## Dhap-at – Dihydroxyacetone phosphate acyltransferase, isoform A in Drosophila melanogaster

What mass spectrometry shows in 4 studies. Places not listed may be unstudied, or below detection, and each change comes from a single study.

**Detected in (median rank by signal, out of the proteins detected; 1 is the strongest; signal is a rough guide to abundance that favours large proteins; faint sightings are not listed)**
* S2R+ cells	no. 1500 of 4200 (1 study)
* head	no. 2200 of 4600 (2 studies, 780 to 3700)

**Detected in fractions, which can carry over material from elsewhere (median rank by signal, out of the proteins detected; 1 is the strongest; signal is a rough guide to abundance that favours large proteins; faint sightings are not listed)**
* S2 cells, lipid droplets	no. 1100 of 4100 (1 study)